# Elafibranor at five times Cmax versus DMSO vehicle in primary human hepatocyte 3D spheroids

Spheroids of primary human hepatocytes were kept in serum-free medium for one week and then exposed for seven days to elafibranor or to the DMSO vehicle. The elafibranor concentration was five times its clinical peak plasma level (Cmax). Elafibranor is a dual agonist of the nuclear receptors PPARα and PPARδ, which switch on genes for fatty acid uptake and breakdown in liver.

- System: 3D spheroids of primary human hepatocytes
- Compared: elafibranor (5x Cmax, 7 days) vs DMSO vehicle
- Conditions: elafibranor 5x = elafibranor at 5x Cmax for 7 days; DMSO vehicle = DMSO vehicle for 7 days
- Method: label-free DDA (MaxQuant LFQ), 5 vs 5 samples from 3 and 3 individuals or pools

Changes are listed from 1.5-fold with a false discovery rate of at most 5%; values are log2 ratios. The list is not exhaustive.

Of 3206 proteins tested, 25 were higher and 2 lower in “elafibranor 5x” than in “DMSO vehicle”.

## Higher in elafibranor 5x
gene_name	log2_ratio	same_direction_in
TDO2	+1.3	5/5
CPT1A	+1.3	5/5
FABP1	+1.3	5/5
MOCS1	+1.2	5/5
ACADVL	+1.2	5/5
GALT	+1.2	5/5
AADAC	+1.1	5/5
SLC16A1	+1.1	5/5
SCD	+1.0	5/5
GK/GK3	+1.0	5/5
ABCB4	+1.0	5/5
TPD52	+1.0	5/5
NDRG1	+1.0	5/5
ACOX1	+0.9	5/5
STAU1	+0.9	5/5
CYP2J2	+0.9	5/5
ACAA2	+0.9	5/5
CLUH	+0.8	5/5
HADHB	+0.7	5/5
HADHA	+0.7	5/5
VNN1	+0.7	5/5
CRYM	+0.7	5/5
ACAA1	+0.7	5/5
CPT2	+0.6	5/5
CAT	+0.6	5/5

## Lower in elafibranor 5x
gene	log2_ratio	same_direction_in
TPM1	-1.0	5/5
P4HA1	-0.9	5/5

Many of the raised proteins belong to fatty acid oxidation. They include carnitine palmitoyltransferases CPT1A and CPT2, the very-long-chain acyl-CoA dehydrogenase ACADVL, both subunits of the mitochondrial trifunctional enzyme (HADHA, HADHB) and the peroxisomal enzymes ACOX1 and ACAA1. These are classic PPARα targets, and liver fatty acid-binding protein and the PPAR target VNN1 rise with them. The effect is dose-dependent, since the same changes appear more weakly at the clinical peak concentration. The five samples per group come from three donors, so they are repeats rather than five independent individuals.